**Homo sapiens TMEM33 Transmembrane protein 33 (entries 1 to 232 of 929)**

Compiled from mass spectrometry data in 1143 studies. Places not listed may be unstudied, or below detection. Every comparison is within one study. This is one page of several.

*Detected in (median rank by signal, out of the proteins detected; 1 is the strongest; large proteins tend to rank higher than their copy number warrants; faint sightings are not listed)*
• jejunal enteroids; no. 230 of 6700 (1 study)
• EGI-1 cells; no. 270 of 5800 (1 study)
• ES-2 cells; no. 260 of 4800 (1 study)
• HCT-15 cells; no. 280 of 5400 (1 study)
• BE(2)-C cells; no. 360 of 7400 (1 study)
• PSN1 cells; no. 400 of 8900 (1 study)
• SW1463 cells; no. 410 of 8600 (1 study)
• iPSC-derived dopaminergic neurons; no. 420 of 8800 (1 study)
• jejunal enterocytes; no. 360 of 6200 (1 study)
• skin organoid epidermis; no. 400 of 7100 (1 study)
• KM12 cells; no. 410 of 6700 (1 study)
• organotypic epidermis; no. 410 of 6700 (1 study)
• jejunal mucosa; no. 400 of 6400 (1 study)
• glioma stem cells; no. 420 of 7000 (3 studies, 320 to 1500)
• HD-MB03 cells; no. 350 of 4300 (2 studies, 330 to 370)
• NCI-H23 cells; no. 390 of 5400 (2 studies, 280 to 500)
• CuFi-5 cells; no. 340 of 3700 (1 study)
• NUGC-4 cells; no. 270 of 2300 (1 study)
• HEK293A cells; no. 390 of 4400 (1 study)
• OV231 cells; no. 500 of 7200 (1 study)
• H1299 cells; no. 520 of 7300 (3 studies, 360 to 1100)
• SK-MEL-2 cells; no. 520 of 6600 (1 study)
• NIH:OVCAR-3 cells; no. 450 of 4900 (1 study)
• MKN45 cells; no. 320 of 2400 (1 study)
• trophectoderm-like cells; no. 620 of 8600 (1 study)
• hepatic stellate cells; no. 530 of 6400 (1 study)
• H441 cells; no. 580 of 7600 (3 studies, 510 to 620)
• IMR-90 cells; no. 590 of 7500 (1 study)
• OE33 cells; no. 510 of 5500 (1 study)
• DU145 cells; no. 550 of 6200 (2 studies, 480 to 620)
• QBI-293 cells; no. 600 of 7000 (1 study)
• HEL cells; no. 530 of 5500 (1 study)
• PEO1 cells; no. 580 of 6300 (1 study)
• KM12C cells; no. 600 of 6800 (1 study)
• prostate tumor orthograft (Homo sapiens with Mus musculus); no. 400 of 3000 (1 study)
• macrophages; no. 450 of 3600 (2 studies, 250 to 650)
• hESC-derived organoids; no. 660 of 7200 (1 study)
• cultured cancer cells; no. 730 of 8300 (1 study)
• esophageal epithelium; no. 410 of 2500 (1 study)
• cultured adipocytes; no. 630 of 6000 (1 study)
• OVCAR-3 cells; no. 770 of 8700 (2 studies, 320 to 1200)
• liver sinusoidal endothelial cells; no. 690 of 6800 (1 study)
• MNT-1 cells; no. 640 of 5800 (2 studies, 600 to 670)
• SW620 cells; no. 680 of 6500 (5 studies, 450 to 3700)
• intracellular in epithelial cells (Pseudomonas aeruginosa with Homo sapiens); no. 560 of 4200 (1 study)
• H4 cells; no. 620 of 5100 (1 study)
• MDA-MB-415 cells; no. 560 of 4000 (1 study)
• NCI-H660 cells; no. 850 of 9500 (1 study)
• skin; no. 550 of 3800 (6 studies, 380 to 3400)
• microglia; no. 790 of 7200 (1 study)
• SK-N-BE(2) cells; no. 760 of 6600 (2 studies, 410 to 1100)
• temporal artery; no. 600 of 4200 (1 study)
• JHOC-5 cells; no. 780 of 6900 (2 studies, 760 to 800)
• pancreatic cancer cells; no. 730 of 5900 (2 studies, 300 to 1200)
• iPSC-derived cardiomyocyte differentiation culture; no. 630 of 4400 (1 study)
• LGG275 astrocytoma cells; no. 700 of 5300 (1 study)
• monocyte-derived macrophages; no. 680 of 5000 (8 studies, middle half 350 to 1000)
• iPSC-derived endothelial cells; no. 790 of 6700 (1 study)
• occipital artery; no. 630 of 4200 (1 study)
• HFE145 cells; no. 470 of 2400 (1 study)
• blood outgrowth endothelial cells; no. 900 of 8300 (1 study)
• LNCaP cells; no. 700 of 5000 (8 studies, middle half 470 to 1000)
• MEG-01 cells; no. 850 of 7300 (2 studies, 770 to 920)
• HFF-1 cells (Homo sapiens with Human betaherpesvirus 5); no. 710 of 5100 (1 study)
• HCC1937 cells; no. 640 of 4100 (1 study)
• fibroblasts; no. 680 of 4700 (4 studies, 620 to 1100)
• HT-1080 cells; no. 720 of 5000 (5 studies, 460 to 820)
• CD4+ T cells; no. 900 of 7700 (2 studies, 460 to 1300)
• SK-MEL-147 cells; no. 920 of 8000 (1 study)
• kidney endothelial cells; no. 950 of 8500 (1 study)
• RD cells; no. 910 of 7700 (2 studies, 840 to 970)
• 1411H cells; no. 470 of 2100 (1 study)
• patient-derived tumoroids; no. 850 of 6600 (1 study)
• A2780 cells; no. 900 of 7300 (3 studies, 690 to 2100)
• MOLM-13 cells; no. 820 of 5800 (3 studies, 300 to 2800)
• Huh7 cells (Homo sapiens with Severe acute respiratory syndrome coronavirus 2); no. 930 of 7600 (1 study)
• CD8+ CAR-T cells; no. 860 of 6400 (1 study)
• teratoma; no. 640 of 3400 (1 study)
• ReN-derived astrocytes; no. 530 of 2300 (1 study)
• SK-N-BE(2)-C cells; no. 760 of 4700 (1 study)
• brain endothelial cells; no. 1000 of 8500 (1 study)
• SK-OV-3 cells; no. 770 of 4900 (2 studies, 740 to 800)
• LS180 cells; no. 1200 of 11000 (1 study)
• placenta; no. 560 of 2500 (1 study)
• LX-2 cells; no. 960 of 7300 (2 studies, 710 to 1200)
• KM12SM cells; no. 920 of 6700 (1 study)
• OVSAHO cells; no. 790 of 5000 (1 study)
• HL-60 cells; no. 820 of 5400 (5 studies, 200 to 1400)
• T-REx-293 cells; no. 950 of 7100 (2 studies, 530 to 1400)
• limbal epithelial stem cells; no. 730 of 4100 (1 study)
• HSC-6 cells; no. 650 of 3200 (1 study)
• RH36 cells; no. 740 of 4300 (1 study)
• induced hepatocytes; no. 880 of 5900 (1 study)
• Huh7 cells; no. 970 of 7200 (11 studies, middle half 880 to 1900)
• bile duct; no. 780 of 4600 (1 study)
• CaOV3 cells; no. 820 of 5000 (1 study)
• OMM2.3 cells; no. 660 of 3300 (1 study)
• glioblastoma stem cells; no. 620 of 2900 (2 studies, 470 to 780)
• A375 cells; no. 880 of 5800 (13 studies, middle half 570 to 1400)
• Calu-3 cells; no. 1000 of 7400 (2 studies, 940 to 1100)
• iPSC-derived neurons; no. 970 of 6900 (5 studies, 840 to 3200)
• UPMM2 cells; no. 640 of 3000 (1 study)
• mature monocyte-derived dendritic cells (Homo sapiens with human herpesvirus 2); no. 730 of 3800 (1 study)
• HT-29 cells; no. 1000 of 7500 (5 studies, 360 to 2100)
• EA.hy926 cells; no. 1000 of 7900 (2 studies, 690 to 1400)
• HEK293 Flp-In cells; no. 1100 of 8400 (1 study)
• cortical plate; no. 600 of 2600 (1 study)
• monocytes (Homo sapiens with Zika virus); no. 640 of 2800 (1 study)
• esophagus; no. 910 of 5800 (3 studies, 640 to 2200)
• liver endothelial cells; no. 1100 of 8400 (1 study)
• ventricular zone; no. 610 of 2600 (1 study)
• low-grade serous ovarian cancer cells; no. 700 of 3400 (1 study)
• temporal cortex; no. 840 of 4800 (2 studies, 820 to 860)
• pancreatic islets; no. 930 of 5800 (2 studies, 540 to 1300)
• H4 neuroglioma cells; no. 720 of 3500 (1 study)
• medulloblastoma tumor; no. 1100 of 8300 (1 study)
• skin tumor; no. 990 of 6500 (1 study)
• HEK293 cells; no. 950 of 6000 (45 studies, middle half 700 to 1700)
• iPSC-derived midbrain progenitor cells; no. 1000 of 6700 (1 study)
• intrahepatic cholangiocarcinoma cell lines; no. 640 of 2700 (1 study)
• hepatocyte-like cells; no. 710 of 3300 (1 study)
• lung endothelial cells; no. 1200 of 8500 (1 study)
• exocrine pancreas; no. 960 of 5800 (2 studies, 610 to 1300)
• CD8+ T cells; no. 680 of 2900 (1 study)
• IMR-32 cells; no. 720 of 3200 (1 study)
• Jurkat cells; no. 1100 of 6700 (12 studies, middle half 630 to 1900)
• H460 cells; no. 890 of 4800 (2 studies, 490 to 1300)
• perirhinal cortex; no. 900 of 4900 (1 study)
• 293T cells (Homo sapiens with Severe acute respiratory syndrome coronavirus 2); no. 1100 of 7600 (1 study)
• Panc 10.05 cells; no. 960 of 5500 (1 study)
• AC16 cells; no. 1100 of 6500 (2 studies, 970 to 1100)
• adrenal gland; no. 1000 of 6300 (3 studies, 840 to 1100)
• NT2 cells; no. 1000 of 6100 (2 studies, 790 to 1300)
• MKL-1 cells (Homo sapiens with Merkel cell polyomavirus); no. 830 of 3900 (1 study)
• endothelial colony forming cells; no. 1200 of 8300 (1 study)
• HUVEC; no. 1100 of 6500 (5 studies, 900 to 2100)
• BLM cells; no. 1200 of 7700 (1 study)
• SaOS-2 cells; no. 990 of 5400 (2 studies, 970 to 1000)
• prostate cancer cells; no. 1200 of 8400 (2 studies, 810 to 1700)
• HAP1 cells; no. 1100 of 7000 (12 studies, middle half 640 to 1600)
• cardiac endothelial cells; no. 1300 of 8400 (1 study)
• A375R cells; no. 1000 of 5600 (1 study)
• amniotic fluid cells; no. 720 of 2700 (1 study)
• SW480 cells; no. 1100 of 6500 (9 studies, middle half 830 to 2200)
• LUHMES cells; no. 960 of 4700 (2 studies, 370 to 1500)
• hepatic progenitor cells; no. 820 of 3400 (1 study)
• U-87 MG cells; no. 1000 of 5200 (4 studies, 520 to 1500)
• SCC-25 cells; no. 800 of 3300 (1 study)
• EBC-1 cells; no. 1000 of 5000 (2 studies, 640 to 1400)
• MFM223 and MDA-MB-231 cells; no. 1200 of 6900 (1 study)
• pancreatic duct-like organoids; no. 930 of 4200 (1 study)
• induced pluripotent stem cells; no. 1200 of 7500 (18 studies, middle half 790 to 1600)
• intestinal organoid monolayers (Homo sapiens with microbial community); no. 1100 of 6300 (1 study)
• neural stem cells; no. 1300 of 8400 (2 studies)
• Calu-3 cells (Homo sapiens with Severe acute respiratory syndrome coronavirus 2); no. 1200 of 7400 (4 studies, 920 to 4600)
• T24 cells; no. 1100 of 6400 (2 studies, 950 to 1300)
• SK-N-BE(2) cells (Homo sapiens with Human alphaherpesvirus 3); no. 1100 of 5600 (1 study)
• AGS cells; no. 1000 of 5300 (3 studies, 800 to 1500)
• melanoma; no. 1200 of 7300 (3 studies, 1100 to 1300)
• monocyte-derived mature dendritic cells (Homo sapiens with Human alphaherpesvirus 2); no. 900 of 3900 (1 study)
• induced neurons; no. 1100 of 5900 (5 studies, 640 to 4100)
• MM6 cells; no. 1100 of 5900 (1 study)
• UPMM3 cells; no. 820 of 3200 (1 study)
• A549 cells (Homo sapiens with Human adenovirus C serotype 5); no. 1100 of 5600 (1 study)
• HaCaT cells; no. 1300 of 8400 (3 studies, 260 to 1800)
• SH-SY5Y cells; no. 1300 of 7500 (13 studies, middle half 1000 to 1900)
• lung adenocarcinoma cells; no. 1200 of 7100 (2 studies, 1100 to 1300)
• epidermal keratinocytes; no. 860 of 3400 (2 studies, 650 to 1100)
• prostate cancer organoids; no. 1200 of 7100 (1 study)
• gingival epithelial cells; no. 500 of 1100 (1 study)
• H1688 cells; no. 700 of 2200 (1 study)
• placenta barrier model; no. 1300 of 7000 (1 study)
• MIA PaCa-2 cells; no. 1100 of 5200 (9 studies, middle half 670 to 1800)
• HPNE cells; no. 1100 of 4900 (1 study)
• VCaP cells; no. 1200 of 6300 (2 studies, 720 to 1700)
• monocyte-derived mature dendritic cells; no. 940 of 3900 (1 study)
• RCC4 cells; no. 1200 of 6300 (1 study)
• Mono-Mac-6 cells; no. 1200 of 6000 (1 study)
• 293T cells; no. 1100 of 5400 (2 studies)
• MV4-11 cells; no. 1200 of 6300 (6 studies, 710 to 2300)
• head and neck squamous cell carcinoma tumor; no. 1500 of 9200 (1 study)
• DAOY cells; no. 1200 of 5900 (2 studies, 650 to 1700)
• ChiPS4 cells; no. 950 of 3900 (1 study)
• glioblastoma cells; no. 1200 of 6400 (5 studies, 630 to 3500)
• colon goblet cells; no. 1300 of 6800 (1 study)
• enteroids; no. 1200 of 6300 (1 study)
• RMG-1 cells; no. 780 of 2500 (1 study)
• pluripotent stem cells; no. 1200 of 5600 (1 study)
• iPSC-derived midbrain dopaminergic neurons; no. 1300 of 6800 (2 studies, 780 to 1800)
• LPS141 cells; no. 1300 of 6600 (1 study)
• NCI-H2030 cells; no. 1200 of 5600 (2 studies, 1100 to 1300)
• sputum; no. 790 of 2600 (1 study)
• adrenal medulla; no. 770 of 2400 (1 study)
• bone marrow; no. 970 of 3800 (2 studies, 790 to 1200)
• telencephalic organoids; no. 1200 of 5900 (1 study)
• gastric cancer cell lines; no. 1400 of 7500 (1 study)
• HFF-1 cells; no. 1100 of 5400 (3 studies, 340 to 1500)
• tumor pericytes; no. 1200 of 5600 (1 study)
• A431 cells; no. 1200 of 6200 (4 studies, 1100 to 1600)
• colon organoids; no. 1200 of 5400 (2 studies, 1100 to 1200)
• HMy2.C1R cells; no. 1400 of 7700 (1 study)
• Kasumi-1 cells; no. 1100 of 5200 (2 studies, 980 to 1300)
• OV81.2 cells; no. 1400 of 7200 (1 study)
• DKFZ-BT66 cells; no. 1200 of 5700 (1 study)
• WM239A cells; no. 1400 of 7200 (1 study)
• IGROV1 cells; no. 1200 of 5200 (1 study)
• 92-1 cells; no. 880 of 2900 (1 study)
• astrocytes; no. 1100 of 4800 (2 studies, 880 to 1400)
• brain; no. 1100 of 4900 (4 studies, 810 to 1800)
• DLD-1 cells; no. 1100 of 4200 (8 studies, middle half 930 to 1300)
• EOL-1 cells; no. 1300 of 5900 (1 study)
• PC-3 cells; no. 1300 of 5800 (10 studies, middle half 930 to 1700)
• MCF10A cells; no. 1300 of 6000 (8 studies, middle half 950 to 1500)
• iPSC-derived astrocytes; no. 1400 of 6800 (4 studies, 780 to 2800)
• SF188 cells; no. 870 of 2800 (1 study)
• differentiated neurons; no. 940 of 3200 (1 study)
• HSMM-C3 cells; no. 1100 of 4100 (1 study)
• HEK293T cells; no. 1200 of 5600 (36 studies, middle half 800 to 2200)
• dentate gyrus; no. 1200 of 4900 (1 study)
• umbilical vein endothelial cells; no. 1300 of 5600 (4 studies, 780 to 1500)
• gingival fibroblasts (Homo sapiens with Human alphaherpesvirus 1); no. 1200 of 5200 (1 study)
• neural progenitor cells; no. 1400 of 6500 (4 studies, 1200 to 3300)
• BPH1 cells; no. 670 of 1600 (1 study)
• N/TERT-1 keratinocytes; no. 1400 of 6900 (1 study)
• NCI-H292 cells; no. 760 of 2000 (1 study)
• Huh7 xenograft tumor (Homo sapiens with Mus musculus); no. 1100 of 4400 (1 study)
• sperm; no. 1100 of 4500 (6 studies, 740 to 2100)
• AML cells; no. 1300 of 6000 (3 studies, 1300 to 3000)
• brain microvascular endothelial cells; no. 1200 of 4900 (5 studies, 980 to 1700)
• PLB-985 cells; no. 1300 of 5900 (1 study)
• LN-229 cells; no. 760 of 2000 (2 studies, 320 to 1200)
• SK-MEL-28 cells; no. 1400 of 7000 (2 studies, 670 to 2200)